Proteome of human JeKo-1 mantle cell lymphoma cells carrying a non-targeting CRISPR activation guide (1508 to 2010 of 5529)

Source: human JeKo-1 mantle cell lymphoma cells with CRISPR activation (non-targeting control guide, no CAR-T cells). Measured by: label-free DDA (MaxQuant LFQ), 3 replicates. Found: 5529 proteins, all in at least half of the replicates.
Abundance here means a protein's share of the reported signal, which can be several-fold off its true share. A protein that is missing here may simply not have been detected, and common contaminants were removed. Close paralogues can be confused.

rank	symbol	accession	amount (ppm)
1508	FLOT1	O75955	90
1509	IRF2BP2	Q7Z5L9	90
1510	SNRPE	P62304	90
1511	PTBP3	O95758	90
1512	AP2B1	P63010	90
1513	NAE1	Q13564	90
1514	WAPL	Q7Z5K2	90
1515	SKIC3	Q6PGP7	90
1516	RAB21	Q9UL25	90
1517	PNKP	Q96T60	89
1518	UBE3A	Q05086	89
1519	CSTF1	Q05048	89
1520	CLPP	Q16740	89
1521	MYDGF	Q969H8	89
1522	RTN4	Q9NQC3	89
1523	POR	P16435	89
1524	BUD31	P41223	89
1525	LNPEP	Q9UIQ6	88
1526	CENPF	P49454	88
1527	ARHGAP1	Q07960	88
1528	YY1	P25490	88
1529	SAMM50	Q9Y512	88
1530	EXOSC4	Q9NPD3	88
1531	ZC3H4	Q9UPT8	88
1532	PGM1	P36871	88
1533	EIF2B2	P49770	87
1534	ARHGEF7	Q14155	87
1535	LRBA	P50851	87
1536	VAC14	Q08AM6	87
1537	CLASP1	Q7Z460	87
1538	UFM1	P61960	87
1539	UQCRQ	O14949	87
1540	CWC15	Q9P013	87
1541	COPS5	Q92905	87
1542	MVD	P53602	87
1543	ATOX1	O00244	87
1544	MIX23	Q4VC31	87
1545	RAB5C	P51148	87
1546	FAM98A	Q8NCA5	86
1547	PSMG1	O95456	86
1548	VBP1	P61758	86
1549	SERPINB1	P30740	86
1550	TTC1	Q99614	86
1551	NOB1	Q9ULX3	86
1552	FUBP3	Q96I24	86
1553	SLC16A1	P53985	86
1554	SF3B6	Q9Y3B4	86
1555	ARL8B	Q9NVJ2	86
1556	PCM1	Q15154	86
1557	NUP214	P35658	86
1558	DHFR	P00374	86
1559	ETHE1	O95571	85
1560	RHOG	P84095	85
1561	UBLCP1	Q8WVY7	85
1562	NOL9	Q5SY16	85
1563	OSTF1	Q92882	85
1564	ARF4	P18085	85
1565	LIMD2	Q9BT23	85
1566	THOC1	Q96FV9	85
1567	NUCKS1	Q9H1E3	84
1568	FAM136A	Q96C01	84
1569	CNPY3	Q9BT09	84
1570	H1-10	Q92522	84
1571	EXOSC7	Q15024	84
1572	DTX3L	Q8TDB6	84
1573	RNF40	O75150	84
1574	PLD4	Q96BZ4	84
1575	NT5DC1	Q5TFE4	84
1576	IWS1	Q96ST2	84
1577	SACM1L	Q9NTJ5	84
1578	NUP54	Q7Z3B4	83
1579	ERCC2	P18074	83
1580	RSU1	Q15404	83
1581	AP2A2	O94973	83
1582	LAS1L	Q9Y4W2	83
1583	CBFB	Q13951	83
1584	HMGN1	P05114	83
1585	LIG1	P18858	83
1586	IK	Q13123	83
1587	DCTN3	O75935	83
1588	HIRIP3	Q9BW71	83
1589	TFG	Q92734	83
1590	FLOT2	Q14254	82
1591	POLR1C	O15160	82
1592	NEDD8-MDP1	E9PL57	82
1593	ITCH	Q96J02	82
1594	IGF2R	P11717	82
1595	TMX1	Q9H3N1	82
1596	MANF	P55145	82
1597	GABARAPL2	P60520	82
1598	OGFOD1	Q8N543	82
1599	VPS13C	Q709C8	82
1600	SNX12	Q9UMY4	82
1601	TPP1	O14773	82
1602	COPS7B	Q9H9Q2	81
1603	ADRM1	Q16186	81
1604	VASP	P50552	81
1605	PPP2R2A	P63151	81
1606	THUMPD1	Q9NXG2	81
1607	UBE2M	P61081	81
1608	PCYOX1	Q9UHG3	81
1609	ECI1	P42126	81
1610	NCOA5	Q9HCD5	81
1611	PBDC1	Q9BVG4	81
1612	CTR9	Q6PD62	81
1613	TRMT6	Q9UJA5	81
1614	USP29	Q9HBJ7	81
1615	ZC3H18	Q86VM9	81
1616	RAD23A	P54725	81
1617	WDR5	P61964	80
1618	YKT6	O15498	80
1619	ZC3H11A	O75152	80
1620	PPP6C	O00743	80
1621	NMD3	Q96D46	80
1622	PTGES2	Q9H7Z7	80
1623	WDR75	Q8IWA0	80
1624	DNAJB1	P25685	80
1625	EXOSC1	Q9Y3B2	80
1626	SLC1A5	Q15758	80
1627	PAAF1	Q9BRP4	80
1628	COX6B1	P14854	80
1629	TMA7B/TMA7	A0A024R1R8	80
1630	PNPO	Q9NVS9	80
1631	EXOSC5	Q9NQT4	79
1632	SDHB	P21912	79
1633	HSPA14	Q0VDF9	79
1634	GNG5	P63218	79
1635	TXNDC17	Q9BRA2	79
1636	RBM27	Q9P2N5	79
1637	NDUFA5	Q16718	79
1638	INTS3	Q68E01	79
1639	PFDN1	O60925	79
1640	NDUFA6	P56556	78
1641	LSM2	Q9Y333	78
1642	REPIN1	Q9BWE0	78
1643	POGZ	Q7Z3K3	78
1644	AP2M1	Q96CW1	78
1645	GNB2	P62879	78
1646	PDXK	O00764	78
1647	PPP4R3A	Q6IN85	78
1648	KIF4A	O95239	78
1649	BBX	Q8WY36	78
1650	NDUFAB1	O14561	78
1651	RELA	Q04206	78
1652	TATDN1	Q6P1N9	78
1653	ARHGAP45	Q92619	78
1654	NELFA	Q9H3P2	77
1655	ABI1	Q8IZP0	77
1656	GBF1	Q92538	77
1657	POLA2	Q14181	77
1658	MAD1L1	Q9Y6D9	77
1659	FANCI	Q9NVI1	77
1660	THOC5	Q13769	77
1661	EXOSC2	Q13868	77
1662	SEPTIN1	Q8WYJ6	77
1663	UNC45A	Q9H3U1	77
1664	RPP30	P78346	77
1665	FTO	Q9C0B1	77
1666	SH3BGRL3	Q9H299	77
1667	GLG1	Q92896	76
1668	STK10	O94804	76
1669	RABGAP1	Q9Y3P9	76
1670	UMPS	P11172	76
1671	CTSD	P07339	76
1672	NXT2	Q9NPJ8	76
1673	EIF2B3	Q9NR50	76
1674	SKIC2	Q15477	76
1675	ACSL1	P33121	76
1676	GTF3C5	Q9Y5Q8	76
1677	CCDC124	Q96CT7	76
1678	AP3M1	Q9Y2T2	76
1679	NDUFV1	P49821	76
1680	SLC4A1AP	Q9BWU0	75
1681	PRP4K	Q13523	75
1682	WDR64	B1ANS9	75
1683	KPNA3	O00505	75
1684	NOM1	Q5C9Z4	75
1685	ERAP1	Q9NZ08	75
1686	ATL3	Q6DD88	75
1687	UTP6	Q9NYH9	75
1688	WDR74	Q6RFH5	75
1689	TRMT1L	Q7Z2T5	75
1690	PSME4	Q14997	75
1691	UGDH	O60701	75
1692	SLC38A1	Q9H2H9	75
1693	MTX2	O75431	74
1694	PRMT3	O60678	74
1695	DIMT1	Q9UNQ2	74
1696	SF3B5	Q9BWJ5	74
1697	IRGQ	Q8WZA9	74
1698	C9orf78	Q9NZ63	74
1699	RBM28	Q9NW13	74
1700	RRS1	Q15050	74
1701	CHD1	O14646	74
1702	QPRT	Q15274	74
1703	USP47	Q96K76	74
1704	TOMM5	Q8N4H5	74
1705	NIPSNAP2	O75323	74
1706	SLTM	Q9NWH9	74
1707	ACSF3	Q4G176	74
1708	CSRP2	Q16527	74
1709	SLC7A5	Q01650	74
1710	PUM3	Q15397	73
1711	TRIM72	Q6ZMU5	73
1712	SIN3A	Q96ST3	73
1713	ZNF22	P17026	73
1714	OGT	O15294	73
1715	TBL2	Q9Y4P3	73
1716	PCMT1	P22061	73
1717	DDX47	Q9H0S4	73
1718	MTHFD2	P13995	73
1719	DENR	O43583	72
1720	HSD17B12	Q53GQ0	72
1721	MAN2B1	O00754	72
1722	MPHOSPH10	O00566	72
1723	AFG2A	Q8NB90	72
1724	GNAS	P63092	72
1725	TRIM33	Q9UPN9	72
1726	PLEK	P08567	72
1727	POLDIP2	Q9Y2S7	72
1728	RRP8	O43159	72
1729	NUP37	Q8NFH4	71
1730	BPTF	Q12830	71
1731	DCAF13	Q9NV06	71
1732	CEP135	Q66GS9	71
1733	SPCS2	Q15005	71
1734	MAP1LC3B/MAP1LC3B2/MAP1LC3A	Q9GZQ8	71
1735	MYO18A	Q92614	71
1736	MAP2K1	Q02750	71
1737	SNAP23	O00161	71
1738	LIG3	P49916	71
1739	INCENP	Q9NQS7	71
1740	SEC24B	O95487	71
1741	RASAL1	O95294	70
1742	MCCC2	Q9HCC0	70
1743	FAHD2A/FAHD2B	Q96GK7	70
1744	TECR	Q9NZ01	70
1745	NUP188	Q5SRE5	70
1746	TP53I3	Q53FA7	70
1747	ZHX2	Q9Y6X8	70
1748	PUM1	Q14671	70
1749	PHF6	Q8IWS0	70
1750	DDI2	Q5TDH0	70
1751	EXOSC8	Q96B26	70
1752	YTHDC1	Q96MU7	70
1753	SEPHS1	P49903	70
1754	NDUFA9	Q16795	69
1755	STAMBP	O95630	69
1756	TBCE	Q15813	69
1757	AK3	Q9UIJ7	69
1758	UBA5	Q9GZZ9	69
1759	COX17	Q14061	69
1760	FCRLA	Q7L513	69
1761	GGA2	Q9UJY4	69
1762	PTMS	P20962	69
1763	TRIR	Q9BQ61	69
1764	DNAJC11	Q9NVH1	69
1765	PITPNB	P48739	69
1766	WAS	P42768	69
1767	RIF1	Q5UIP0	69
1768	GNAI3	P08754	69
1769	DECR1	Q16698	69
1770	ZRANB2	O95218	69
1771	RPRD2	Q5VT52	69
1772	NLRP2	Q9NX02	68
1773	PPP1R10	Q96QC0	68
1774	THOC6	Q86W42	68
1775	ASH2L	Q9UBL3	68
1776	FBLL1	A6NHQ2	68
1777	GORASP2	Q9H8Y8	68
1778	PCYT2	Q99447	68
1779	UFL1	O94874	68
1780	PRPSAP2	O60256	68
1781	ZMYM2	Q9UBW7	68
1782	PRPF38A	Q8NAV1	68
1783	DIP2B	Q9P265	68
1784	DHX38	Q92620	68
1785	VAPB	O95292	68
1786	SMAD2	Q15796	68
1787	ACBD3	Q9H3P7	67
1788	SCAF4	O95104	67
1789	SEC22B	O75396	67
1790	CD180	Q99467	67
1791	STRN	O43815	67
1792	RAB8A	P61006	67
1793	TM9SF3	Q9HD45	67
1794	SHOC2	Q9UQ13	67
1795	BRCC3	P46736	67
1796	ANKHD1	Q8IWZ3	67
1797	NAPG	Q99747	67
1798	UBFD1	O14562	67
1799	EXOSC3	Q9NQT5	67
1800	PYM1	Q9BRP8	67
1801	MYCBP2	O75592	67
1802	COPZ1	P61923	66
1803	TRRAP	H0Y4W2	66
1804	WDFY1	Q8IWB7	66
1805	BOD1L1	Q8NFC6	66
1806	NSDHL	Q15738	66
1807	PPP1R2/PPP1R2B	P41236	66
1808	RFC1	P35251	66
1809	ASMTL	O95671	66
1810	GTF3C2	Q8WUA4	66
1811	SCYL1	Q96KG9	66
1812	PI4KA	P42356	66
1813	NHLRC2	Q8NBF2	66
1814	TMT1A	Q9H8H3	65
1815	VPS33A	Q96AX1	65
1816	SMAD4	Q13485	65
1817	MTA1	Q13330	65
1818	PRPF38B	Q5VTL8	65
1819	ACOT13	Q9NPJ3	65
1820	MACROD1	Q9BQ69	65
1821	GPKOW	Q92917	65
1822	MARCKSL1	P49006	64
1823	DARS2	Q6PI48	64
1824	PTCD3	Q96EY7	64
1825	SCAF11	Q99590	64
1826	GM2A	P17900	64
1827	ZFPL1	O95159	64
1828	ELP2	Q6IA86	64
1829	RILPL2	Q969X0	64
1830	NIPSNAP1	Q9BPW8	64
1831	PRPF31	Q8WWY3	64
1832	DHX36	Q9H2U1	64
1833	RNF126	Q9BV68	64
1834	NDUFS2	O75306	64
1835	DDX52	Q9Y2R4	64
1836	TUBB2B	Q9BVA1	64
1837	RAC2	P15153	64
1838	NELFB	Q8WX92	64
1839	LEMD3	Q9Y2U8	64
1840	HNRNPH2	P55795	64
1841	CGGBP1	Q9UFW8	64
1842	NOP16	Q9Y3C1	64
1843	ZMYM3	Q14202	64
1844	GIT1	Q9Y2X7	64
1845	HPF1	Q9NWY4	64
1846	MEPCE	Q7L2J0	63
1847	GRIPAP1	Q4V328	63
1848	SYAP1	Q96A49	63
1849	ATP1B3	P54709	63
1850	RNMT	O43148	63
1851	TIGAR	Q9NQ88	63
1852	dCas9-mCherry-KRAB	dCas9-mCherry-KRAB	63
1853	MSI2	Q96DH6	63
1854	COPG2	Q9UBF2	63
1855	MESD	Q14696	63
1856	POLR1A	O95602	63
1857	TRMT61A	Q96FX7	63
1858	NT5C	Q8TCD5	63
1859	TERF2	Q15554	63
1860	HERC2	O95714	63
1861	MTOR	P42345	63
1862	TNPO2	O14787	63
1863	NTMT1	Q9BV86	62
1864	GTSF1	Q8WW33	62
1865	ATP6V1E1	P36543	62
1866	WASHC5	Q12768	62
1867	CSTF2	P33240	62
1868	KRI1	Q8N9T8	62
1869	FKBP2	P26885	62
1870	CHTOP	Q9Y3Y2	62
1871	PIK3CD	O00329	62
1872	ZC3H15	Q8WU90	62
1873	TIA1	P31483	62
1874	VPS16	Q9H269	62
1875	GFUS	Q13630	62
1876	PDHX	O00330	62
1877	CYB5A	P00167	62
1878	ADD1	P35611	62
1879	DHX16	O60231	62
1880	LRCH4	O75427	62
1881	PRIM1	P49642	62
1882	NAA25	Q14CX7	62
1883	MLH1	P40692	62
1884	SAFB2	Q14151	61
1885	SNRPC	P09234	61
1886	TRA2A	Q13595	61
1887	SPN	P16150	61
1888	LANCL1	O43813	61
1889	UTP11	Q9Y3A2	61
1890	COMMD3-BMI1	R4GMX3	61
1891	MRPL15	Q9P015	61
1892	UQCRH	P07919	61
1893	ANAPC7	Q9UJX3	61
1894	GIGYF2	Q6Y7W6	61
1895	TSG101	Q99816	61
1896	PPAN	Q9NQ55	61
1897	GPX1	P07203	61
1898	HYPK	Q9NX55	61
1899	KDM3B	Q7LBC6	61
1900	TRNT1	Q96Q11	61
1901	POP1	Q99575	61
1902	METTL6	H7C3H9	61
1903	UROD	P06132	61
1904	MFAP1	P55081	61
1905	LYN	P07948	61
1906	NUP62	P37198	61
1907	PDCD10	Q9BUL8	60
1908	AKT2	P31751	60
1909	CHCHD2/CHCHD2P9	Q9Y6H1	60
1910	PSPH	P78330	60
1911	GNL2	Q13823	60
1912	SREK1	Q8WXA9	60
1913	CIAO1	O76071	60
1914	UFD1	Q92890	60
1915	NUDCD1	Q96RS6	60
1916	HMGB3	O15347	60
1917	NUP88	Q99567	60
1918	UAP1L1	Q3KQV9	60
1919	STAU1	O95793	60
1920	LCMT1	Q9UIC8	60
1921	PDE12	Q6L8Q7	60
1922	NOL10	Q9BSC4	60
1923	MLEC	Q14165	60
1924	OPTN	Q96CV9	60
1925	CLPX	O76031	59
1926	CMPK1	P30085	59
1927	DHX37	Q8IY37	59
1928	CCDC47	Q96A33	59
1929	ELAC2	Q9BQ52	59
1930	ACTR8	Q9H981	59
1931	TMED4	Q7Z7H5	59
1932	PPM1B	O75688	59
1933	GPX4	P36969	59
1934	NDUFB10	O96000	59
1935	SEC16A	O15027	59
1936	EIF2B4	Q9UI10	59
1937	RPRD1A	Q96P16	58
1938	RAB35	Q15286	58
1939	KIF2C	Q99661	58
1940	EPS15L1	Q9UBC2	58
1941	ANKRD44	Q8N8A2	58
1942	RPS6KA1	Q15418	58
1943	CORO7	P57737	58
1944	PNO1	Q9NRX1	58
1945	ATP5IF1	Q9UII2	58
1946	EXOSC9	Q06265	58
1947	NDUFA8	P51970	58
1948	CHID1	Q9BWS9	58
1949	COMMD2	Q86X83	58
1950	METTL13	Q8N6R0	58
1951	SMC6	Q96SB8	58
1952	DCPS	Q96C86	58
1953	PSMB9	P28065	57
1954	ARF5	P84085	57
1955	HTT	P42858	57
1956	TIMM50	Q3ZCQ8	57
1957	MRPL11	Q9Y3B7	57
1958	OCIAD1	Q9NX40	57
1959	PAPOLA	P51003	57
1960	APPL1	Q9UKG1	57
1961	SSR1	P43307	57
1962	EED	O75530	57
1963	RABGGTA	Q92696	57
1964	RIOK1	Q9BRS2	57
1965	SERF2	P84101	57
1966	PREB	Q9HCU5	56
1967	UBR7	Q8N806	56
1968	PIK3AP1	Q6ZUJ8	56
1969	LAMTOR3	Q9UHA4	56
1970	COMT	P21964	56
1971	DCAF1	Q9Y4B6	56
1972	LAMTOR1	Q6IAA8	56
1973	UCK2	Q9BZX2	56
1974	LUC7L	Q9NQ29	56
1975	SMG1	Q96Q15	56
1976	GSTK1	Q9Y2Q3	56
1977	H1-4	P10412	56
1978	NUCB1	Q02818	56
1979	ESF1	Q9H501	56
1980	CDKN2A	P42771	56
1981	COX7C	P15954	56
1982	WBP11	Q9Y2W2	56
1983	UBR5	O95071	56
1984	LARP7	Q4G0J3	56
1985	PAIP1	Q9H074	56
1986	URB2	Q14146	56
1987	MTMR1	Q13613	56
1988	GDI1	P31150	55
1989	FGD2	Q7Z6J4	55
1990	ZNF326	Q5BKZ1	55
1991	VPS18	Q9P253	55
1992	ESYT2	A0FGR8	55
1993	NLE1	Q9NVX2	55
1994	PKN1	Q16512	55
1995	GNPDA1	P46926	55
1996	MAGED2	Q9UNF1	55
1997	SCAMP3	O14828	55
1998	PLPBP	O94903	55
1999	TRAPPC8	Q9Y2L5	55
2000	HINT2	Q9BX68	55
2001	UBE2E1	P51965	55
2002	ASPSCR1	Q9BZE9	55
2003	OAS2	P29728	55
2004	FNTA	P49354	55
2005	HACD3	Q9P035	55
2006	PAF1	Q8N7H5	55
2007	RPF2	Q9H7B2	55
2008	NGDN	Q8NEJ9	55
2009	CYBB	P04839	55
2010	MAP4K4	O95819	55